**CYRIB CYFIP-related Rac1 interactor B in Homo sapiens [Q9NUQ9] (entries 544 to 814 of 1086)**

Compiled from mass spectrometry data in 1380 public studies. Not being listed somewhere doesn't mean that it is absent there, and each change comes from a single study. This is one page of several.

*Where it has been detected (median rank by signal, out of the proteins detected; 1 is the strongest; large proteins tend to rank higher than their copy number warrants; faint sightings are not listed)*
HFE cells  rank 910 of 1700 (1 study)
NCI-H292 cells  rank 1000 of 2000 (1 study)
colorectal adenoma  rank 1600 of 5200 (2 studies, 1300 to 2000)
intrahepatic cholangiocarcinoma cell lines  rank 1200 of 2700 (1 study)
olfactory mucosa  rank 1300 of 3300 (1 study)
subcutaneous adipose tissue  rank 1300 of 3100 (4 studies, 620 to 2000)
colon submucosa/wall  rank 1200 of 3000 (1 study)
skull bone marrow  rank 1500 of 4300 (1 study)
iPSC-derived podocytes  rank 1300 of 3400 (1 study)
U-87 MG cells  rank 1600 of 5200 (4 studies, 1600 to 1900)
esophageal epithelium  rank 1100 of 2500 (1 study)
kidney tubulointerstitium  rank 1900 of 6800 (1 study)
mature scar  rank 850 of 1400 (1 study)
SK-MEL-28 cells  rank 1900 of 7000 (2 studies)
blastocyst  rank 1700 of 5800 (1 study)
oral squamous cell carcinoma tissue  rank 940 of 1700 (1 study)
right ventricle myocardium  rank 1200 of 2600 (1 study)
LN-229 cells  rank 1200 of 2900 (1 study)
hESC-derived organoids  rank 1900 of 7200 (1 study)
HSC-6 cells  rank 1300 of 3200 (1 study)
RPE1 cells  rank 1600 of 4600 (3 studies, 1100 to 1900)
pericytes (Homo sapiens with Human immunodeficiency virus 1 with Severe acute respiratory syndrome coronavirus 2)  rank 1900 of 6500 (1 study)
iPS cells  rank 1400 of 3800 (4 studies, 1300 to 2000)
RCC4 cells  rank 1800 of 6300 (1 study)
embryonic stem cells  rank 2000 of 7200 (5 studies, 1300 to 2400)
SCC-25 cells  rank 1300 of 3300 (1 study)
skeletal muscle  rank 1200 of 2600 (12 studies, middle half 1000 to 1300)
endothelial cells  rank 1500 of 4300 (1 study)
SW48 cells  rank 1400 of 3400 (1 study)
thyroid  rank 1000 of 1900 (1 study)
OKF6/TERT1 cells  rank 1500 of 4100 (1 study)
IMR-90 cells  rank 2000 of 7500 (1 study)
OMM2.3 cells  rank 1300 of 3300 (1 study)
HMEC-1 cells  rank 1400 of 3300 (1 study)
femoral artery  rank 1400 of 3600 (1 study)
bile duct  rank 1600 of 4600 (1 study)
NCI-H838 cells  rank 1300 of 3100 (1 study)
small airway  rank 1200 of 2600 (1 study)
carotid artery  rank 1100 of 2200 (1 study)
pericytes  rank 1900 of 6500 (1 study)
blood platelets  rank 1000 of 1900 (3 studies, 490 to 1300)
RPTEC/TERT1 cells  rank 1400 of 3300 (2 studies, 1200 to 1500)
NIH:OVCAR-3 cells  rank 1700 of 4900 (1 study)
brain microvascular endothelial cells  rank 1700 of 5300 (3 studies, 1600 to 2400)
pluripotent stem cells  rank 1800 of 5600 (1 study)
K029A cells  rank 1900 of 6600 (1 study)
HK-2 cells (Homo sapiens with Severe acute respiratory syndrome coronavirus 2)  rank 1600 of 4300 (1 study)
aortic smooth muscle cells  rank 1700 of 5300 (1 study)
skin organoid epidermis  rank 2000 of 7100 (1 study)
SGBS preadipocytes  rank 1200 of 2600 (1 study)
NCI-H929 cells  rank 2200 of 8500 (1 study)
SNU-387 cells  rank 1900 of 6300 (2 studies, 1600 to 2200)
pheochromocytoma cells  rank 1500 of 3600 (1 study)
intervertebral disc (Homo sapiens with Mycobacterium tuberculosis)  rank 910 of 1400 (1 study)
dermal lymphatic endothelial cells  rank 1700 of 4600 (1 study)
epidermis  rank 1300 of 2600 (1 study)
meibomian gland carcinoma cells  rank 1500 of 3800 (1 study)
LNCaP-abl cells  rank 1100 of 1900 (1 study)
NBL-S cells  rank 1500 of 3900 (1 study)
pancreas  rank 1700 of 4500 (5 studies, 1500 to 2700)
DKFZ-BT66 cells  rank 1900 of 5700 (1 study)
C3A cells  rank 1400 of 3400 (1 study)
retinal pigment epithelium  rank 2100 of 7100 (1 study)
cervical squamous cell carcinoma cells  rank 2000 of 6300 (1 study)
143B cells  rank 1700 of 4500 (1 study)
colon mucosa  rank 1500 of 3700 (4 studies, 960 to 1700)
LM2 cells  rank 2100 of 7400 (1 study)
urothelial tumoroids  rank 1500 of 3800 (1 study)
placenta  rank 1100 of 2100 (2 studies, 850 to 1400)
RH36 cells  rank 1600 of 4300 (1 study)
VL-17A cells  rank 2000 of 6100 (1 study)
trophectoderm stem cells  rank 1400 of 3000 (1 study)
pelvis bone marrow  rank 1900 of 5500 (1 study)
pericytes (Homo sapiens with Severe acute respiratory syndrome coronavirus 2)  rank 2000 of 6500 (1 study)
Caco-2 cells  rank 1800 of 4900 (6 studies, 1600 to 2200)
hematopoietic stem cells  rank 1500 of 3500 (1 study)
BxPC-3 cells  rank 1500 of 3300 (3 studies, 1100 to 1500)
NCI-H1975 cells  rank 1900 of 5500 (2 studies, 1500 to 2300)
metastatic pancreatic ductal adenocarcinoma tumor  rank 2100 of 7000 (1 study)
Huh7 xenograft tumor (Homo sapiens with Mus musculus)  rank 1700 of 4400 (1 study)
HAP1 cells  rank 2100 of 7100 (11 studies, middle half 1700 to 2300)
triple-negative breast cancer cells  rank 1200 of 2300 (1 study)
granulosa cells  rank 1600 of 4000 (4 studies, 1100 to 1700)
naive pluripotent stem cells  rank 1700 of 4300 (1 study)
bone marrow mesenchymal stem cells  rank 1700 of 4400 (2 studies, 920 to 2500)
1BR3-hTERT cells  rank 2200 of 7400 (1 study)
HEK293 Flp-In cells  rank 2400 of 8400 (1 study)
AGS cells  rank 1900 of 5300 (3 studies, 950 to 2100)
MAST109 cells  rank 2400 of 8700 (1 study)
coronary artery endothelial cells  rank 1800 of 4800 (1 study)
RT-112 cells  rank 1300 of 2600 (1 study)
aortic valve  rank 1600 of 3800 (1 study)
left ventricle myocardium  rank 1300 of 2700 (1 study)
H4 cells  rank 1900 of 5100 (1 study)
EA.hy926 cells  rank 2300 of 7900 (2 studies, 2300 to 2400)
mammary epithelial and breast cancer cell lines  rank 1700 of 4300 (1 study)
liver  rank 1800 of 4800 (18 studies, middle half 1500 to 2100)
myoblasts  rank 1400 of 2700 (2 studies, 910 to 1800)
SU.86.86 cells  rank 2300 of 7900 (1 study)
Hep3B2.1-7 cells  rank 2100 of 6600 (1 study)
cancer-associated fibroblasts  rank 2200 of 6700 (2 studies, 1400 to 3000)
SUM159PT cells  rank 2000 of 5600 (5 studies, 750 to 3200)
intestine  rank 1300 of 2600 (1 study)
H9 embryonic stem cells  rank 1800 of 4600 (1 study)
duodenum  rank 1000 of 1500 (1 study)
gastric tumor tissue  rank 1000 of 1500 (1 study)
renal proximal tubular epithelial cells (Homo sapiens with BK polyomavirus)  rank 2300 of 7500 (1 study)
liver sinusoidal endothelial cells  rank 2200 of 6800 (1 study)
Caco-2 cells (Homo sapiens with Severe acute respiratory syndrome coronavirus 2)  rank 1900 of 5100 (4 studies, 1300 to 2500)
synovial fibroblasts  rank 2100 of 6000 (1 study)
renal proximal tubular epithelial cells  rank 2300 of 7500 (1 study)
BJ-5ta cells  rank 2200 of 6400 (1 study)
sperm  rank 1900 of 5000 (3 studies, 1300 to 3800)
transplanted colon organoids  rank 1900 of 4700 (1 study)
brown adipocytes  rank 1500 of 3100 (1 study)
KYSE-270 cells  rank 2500 of 8300 (1 study)
OV81.2 cells  rank 2300 of 7200 (1 study)
SU-DIPGXIII cells  rank 1400 of 2600 (1 study)
SCaBER cells  rank 2000 of 5400 (1 study)
osteoblasts  rank 2300 of 7100 (1 study)
oocytes  rank 1200 of 1900 (1 study)
anterior lens capsule  rank 2000 of 5500 (1 study)
mitral valve  rank 1500 of 3000 (1 study)
MRC-5 cells  rank 1900 of 4700 (2 studies, 1400 to 2300)
pancreatic islets  rank 1900 of 4700 (3 studies, 1300 to 2600)
MDA-MB-231-LM2 cells  rank 2100 of 5600 (1 study)
skin fibroblasts  rank 1800 of 4400 (7 studies, 1300 to 4600)
SNU-423 cells  rank 2200 of 6600 (1 study)
skeletal muscle fibers  rank 1400 of 2400 (4 studies, 640 to 1600)
AC16 cells (Homo sapiens with Severe acute respiratory syndrome coronavirus 2)  rank 1800 of 4400 (1 study)
HepG2 cells  rank 2200 of 6000 (20 studies, middle half 1700 to 2500)
colon organoids  rank 1600 of 3300 (3 studies, 1000 to 1700)
HCA2 fibroblasts  rank 1200 of 2000 (1 study)
BLM cells  rank 2500 of 7700 (1 study)
Huh7 cells (Homo sapiens with Severe acute respiratory syndrome coronavirus 2)  rank 2200 of 5900 (2 studies, 2000 to 2300)
OVCAR-3 cells  rank 2600 of 8700 (2 studies, 1300 to 3900)
coronary artery smooth muscle cells  rank 1700 of 3600 (2 studies, 1400 to 2000)
BT40 cells  rank 1900 of 4600 (1 study)
pancreatic stroma  rank 1300 of 2000 (1 study)
dental pulp stem cells  rank 1900 of 4400 (1 study)
kidney cortex  rank 1900 of 4600 (2 studies, 1900 to 2000)
occipital artery  rank 1900 of 4200 (1 study)
valve interstitial cells  rank 2500 of 7600 (1 study)
NLF cells  rank 1700 of 3600 (1 study)
urine  rank 1400 of 2300 (1 study)
H1688 cells  rank 1300 of 2200 (1 study)
Huh7 cells  rank 2400 of 7200 (11 studies, middle half 1400 to 2700)
HFFF-TERT fibroblasts (Homo sapiens with Vaccinia virus)  rank 2400 of 6900 (2 studies, 2300 to 2600)
BT-474 cells  rank 2200 of 5800 (4 studies, 990 to 3500)
left ventricle  rank 2100 of 5000 (5 studies, 1400 to 2500)
semen  rank 1200 of 1800 (1 study)
cytotrophoblast progenitor cells  rank 1600 of 2900 (1 study)
kidney  rank 1700 of 3600 (6 studies, 960 to 2700)
alveolar type 2 epithelial cells  rank 1500 of 2600 (1 study)
H460 cells  rank 2400 of 6500 (1 study)
LN-18 cells  rank 1400 of 2300 (1 study)
proximal tubular epithelial cells  rank 2300 of 6400 (1 study)
infected red blood cells (Plasmodium falciparum with Homo sapiens)  rank 1300 of 1900 (1 study)
CuFi-5 cells  rank 1800 of 3700 (1 study)
breast cell lines  rank 1400 of 2300 (1 study)
Huh7 cells (Homo sapiens with SARS coronavirus)  rank 2400 of 6500 (1 study)
left atrium  rank 2200 of 5300 (1 study)
myoblasts (Homo sapiens with Zika virus)  rank 1700 of 3300 (1 study)
HFF-1 cells (Homo sapiens with Human betaherpesvirus 5)  rank 2100 of 5100 (1 study)
PL45 cells  rank 1500 of 2500 (1 study)
iPSC-derived astrocytes  rank 2500 of 6800 (4 studies, 1900 to 2600)
cortical plate  rank 1500 of 2600 (1 study)
QH cells  rank 1800 of 3500 (1 study)
HFFF-TERT fibroblasts  rank 2500 of 6900 (2 studies, 2400 to 2600)
MKN cells  rank 1400 of 2200 (1 study)
vertebra bone marrow  rank 2200 of 5400 (1 study)
placental villi  rank 1700 of 3200 (1 study)
bone marrow plasma cells  rank 2000 of 4400 (2 studies, 1900 to 2100)
cortical neurons  rank 1400 of 2200 (1 study)
dermal fibroblasts  rank 2300 of 5800 (7 studies, 1400 to 3000)
Huh-7 Lunet cells  rank 1600 of 2700 (1 study)
DKFZ-BT40 cells  rank 2300 of 5600 (1 study)
SK-N-SH cells (Homo sapiens with Severe acute respiratory syndrome coronavirus 2)  rank 2100 of 4600 (1 study)
right atrium  rank 2200 of 5200 (2 studies, 2000 to 2400)
KCNR cells  rank 2900 of 8700 (1 study)
nasal epithelium ALI culture (Homo sapiens with Severe acute respiratory syndrome coronavirus 2)  rank 2000 of 4300 (1 study)
epidermis of skin equivalent  rank 1900 of 3700 (1 study)
ascending colon  rank 1500 of 2300 (1 study)
HFFF-TERT fibroblasts (Homo sapiens with Human betaherpesvirus 5)  rank 2600 of 7000 (2 studies, 2300 to 2900)
stratum corneum  rank 1800 of 3500 (1 study)
bone marrow mesenchymal stromal cells  rank 2200 of 4800 (2 studies, 2000 to 2300)
H1792 cells  rank 1700 of 2900 (1 study)
TIG-3 cells  rank 2500 of 6700 (1 study)
LNCaP cells  rank 2500 of 6300 (5 studies, 2200 to 3600)
D283 Med cells  rank 3100 of 9600 (1 study)
cardiac fibroblasts  rank 1800 of 3200 (2 studies, 1700 to 1900)
nasal epithelium ALI culture  rank 2100 of 4300 (1 study)
primary hepatocytes  rank 2300 of 5400 (2 studies, 1800 to 2800)
SCC13 cells  rank 2100 of 4400 (1 study)
IMR-32 cells  rank 1800 of 3200 (1 study)
NCH82 cells  rank 1600 of 2600 (1 study)
tumor pericytes  rank 2400 of 5600 (1 study)
skeletal muscle myotubes  rank 1900 of 3400 (2 studies, 1500 to 2200)
olfactory neuroepithelial cells  rank 1700 of 2900 (1 study)
placental villi (Homo sapiens with Zika virus)  rank 1800 of 3200 (1 study)
prostate  rank 2200 of 4700 (2 studies, 1200 to 3200)
temporal artery  rank 2100 of 4200 (1 study)
bone marrow stromal stem cells  rank 2000 of 3700 (1 study)
rectal cancer  rank 2100 of 4000 (1 study)
Mast97 cells  rank 3100 of 8700 (1 study)
foreskin fibroblasts  rank 2800 of 7200 (1 study)
cardiac microtissue  rank 1900 of 3300 (1 study)
HLE-B3 cells  rank 2300 of 4600 (1 study)
VM-Cub-1 cells  rank 1600 of 2400 (1 study)
Huh7 cells (Homo sapiens with MERS coronavirus)  rank 2800 of 6900 (1 study)
articular chondrocytes  rank 2900 of 7200 (1 study)
HD-MB03 cells  rank 2200 of 4300 (2 studies, 2200 to 2300)
interventricular septum  rank 2500 of 5400 (1 study)
HFFF-TERT fibroblasts (Homo sapiens with human cytomegalovirus)  rank 2600 of 5800 (1 study)
HFF-1 cells (Homo sapiens with Monkeypox virus)  rank 1900 of 3000 (1 study)
H1944 cells  rank 1800 of 2700 (1 study)
ACH-3P cells  rank 1800 of 2600 (1 study)
fibroblasts (Homo sapiens with human cytomegalovirus)  rank 2800 of 6600 (1 study)
SK-BR-3 cells  rank 2600 of 5600 (3 studies, 1100 to 3600)
PEO1 cells  rank 2800 of 6300 (1 study)
N/TERT-1 keratinocytes  rank 2900 of 6900 (1 study)
lung microvascular endothelial cells  rank 2400 of 4600 (1 study)
gingival fibroblasts (Homo sapiens with Human alphaherpesvirus 1)  rank 2600 of 5200 (1 study)
NT2-D1 cells  rank 2500 of 4800 (1 study)
SK-N-SH cells (Homo sapiens with Japanese encephalitis virus)  rank 2100 of 3200 (1 study)
SK-N-SH cells (Homo sapiens with West Nile virus)  rank 2100 of 3200 (1 study)
epidermal keratinocytes  rank 2100 of 3400 (2 studies, 1900 to 2400)
mesenchymal stem cells  rank 2900 of 6300 (3 studies, 1300 to 4000)
fibroblasts  rank 3000 of 6800 (5 studies, 1700 to 4300)
brainstem organoids  rank 2000 of 3000 (1 study)
internal thoracic artery endothelial cells  rank 2000 of 3000 (1 study)
patient-derived glioblastoma cells  rank 2400 of 4100 (1 study)
MCF7-TR cells  rank 2100 of 3100 (1 study)
iPSC-derived cardioids  rank 2500 of 4600 (1 study)
hepatic stellate cells  rank 3000 of 6400 (1 study)
nasal mucosa  rank 2400 of 4000 (1 study)
heart  rank 2500 of 4400 (3 studies, 1400 to 2900)
SK-N-SH cells  rank 2200 of 3300 (1 study)
2102Ep cells  rank 2200 of 3200 (1 study)
Tig120 fibroblasts  rank 2400 of 3500 (1 study)
induced hepatocytes  rank 3100 of 5900 (1 study)
hepatocytes  rank 2900 of 4600 (2 studies, 2600 to 3200)
BeWo b30 cells  rank 2800 of 4000 (1 study)
HaCaT cells (Homo sapiens with Human alphaherpesvirus 1)  rank 3400 of 5800 (1 study)
prostate cancer organoids  rank 3900 of 7100 (1 study)
OV231 cells  rank 4000 of 7200 (1 study)
fibroblasts (Homo sapiens with Murine respirovirus)  rank 4200 of 7300 (1 study)
fibroblasts (Homo sapiens with Human betaherpesvirus 5)  rank 4200 of 6900 (1 study)
LNCaP AI cells  rank 4200 of 6700 (1 study)
liver spheroids  rank 3900 of 5900 (1 study)
Flp-In T-REx 293 cells  rank 5100 of 8300 (1 study)

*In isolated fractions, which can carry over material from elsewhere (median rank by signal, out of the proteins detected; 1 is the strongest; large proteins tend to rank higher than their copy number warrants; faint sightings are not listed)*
PLB-985 cells, extracellular vesicles  rank 77 of 1500 (1 study)
PLB-985 cells, extracellular vesicles (Homo sapiens with Aspergillus fumigatus)  rank 92 of 1500 (1 study)
neutrophils, cytosol  rank 94 of 980 (2 studies, 72 to 120)
MDS-L cells, nucleus  rank 180 of 2400 (1 study)
MHCC97L cells, culture medium  rank 140 of 1100 (1 study)
MOLM-14 cells, extracellular vesicles  rank 250 of 2800 (1 study)
THP-1 cells, culture medium  rank 220 of 2000 (1 study)
LS1034 cells, culture medium  rank 390 of 5700 (1 study)
C91/PL cells, virions (Homo sapiens with Human T-lymphotropic virus 1)  rank 240 of 2100 (1 study)
natural killer cells, extracellular vesicles  rank 140 of 700 (1 study)
lens, urea-insoluble fraction  rank 120 of 400 (1 study)
MEG-01 cells, secretome  rank 280 of 2300 (1 study)
Jurkat cells, SMA-resistant membranes  rank 230 of 1500 (1 study)
3D bone model, culture medium  rank 290 of 2300 (1 study)
RKO cells, culture medium  rank 280 of 2200 (1 study)
iPSC-derived motor neurons, synaptosomes  rank 360 of 3300 (1 study)
regulatory T cells, extracellular vesicles  rank 180 of 840 (1 study)
PANC-1 cells, extracellular vesicles  rank 320 of 2500 (1 study)
brain, extracellular vesicles  rank 320 of 2400 (2 studies, 280 to 350)
Jurkat cells, extracellular vesicles  rank 410 of 4100 (2 studies, 250 to 580)